# Caenorhabditis elegans kcc-1 K+/Cl-Cotransporter

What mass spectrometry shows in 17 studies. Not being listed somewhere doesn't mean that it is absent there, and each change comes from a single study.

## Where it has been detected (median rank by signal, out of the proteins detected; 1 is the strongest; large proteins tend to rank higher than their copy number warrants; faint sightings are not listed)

- whole animal: rank 1000 of 5500 (2 studies, 970 to 1000)
- young adult: rank 1100 of 5200 (2 studies, 950 to 1300)
- larva: rank 1300 of 3300 (1 study)
- adult worm: rank 1000 of 1900 (1 study)
- whole organism: rank 1500 of 3800 (5 studies, 1300 to 2000)
- whole body: rank 1800 of 5100 (4 studies, 1600 to 2100)
- dauer larva: rank 1800 of 3100 (1 study)

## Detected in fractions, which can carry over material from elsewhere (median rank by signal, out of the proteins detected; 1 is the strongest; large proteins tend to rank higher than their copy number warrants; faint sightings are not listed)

- whole-animal lysate, insoluble fraction: rank 760 of 2700 (1 study)

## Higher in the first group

- single whole adult Caenorhabditis elegans worms; adult day 10 vs adult day 1: 2× (n=10)
- single whole adult Caenorhabditis elegans worms; adult day 10 vs adult day 5: 1.5× (n=10)
- single whole aged Caenorhabditis elegans worms; mobility class C vs mobility class B: 1.5× (n=10)
- whole daf-2(e1370) mutant Caenorhabditis elegans larvae; L3 larvae (exiting dauer) vs dauer larvae: 2.8× (n=3)
- whole adult C. elegans worms; day 15 vs day 1 of adulthood, wild type: 1.7× (n=4)
- whole adult Caenorhabditis elegans worms fed E. coli HT115; adult day 12 vs adult day 2, both control RNAi: 1.8× (n=5)

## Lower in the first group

- soluble fraction of lysate from non-synchronized hsp-17 deletion Caenorhabditis elegans heated at 37 °C; added Hsp17 vs no added chaperone: 2.7× (n=4)
- soluble fraction of lysate from non-synchronized hsp-17 deletion Caenorhabditis elegans heated at 37 °C; added Sip1 vs no added chaperone: 4.7× (n=4)
- whole adult C. elegans worms; daf-2(e1370) vs wild type, both at day 15 of adulthood: 1.9× (n=4)

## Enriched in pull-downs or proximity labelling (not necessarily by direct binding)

- streptavidin pull-downs of biotinylated proteins from whole L4/young adult Caenorhabditis elegans MP3 strain; SUTU-7::TurboID pull-down in maco-1 mutant vs SEC-61.B TurboID control: 2.2× (n=3)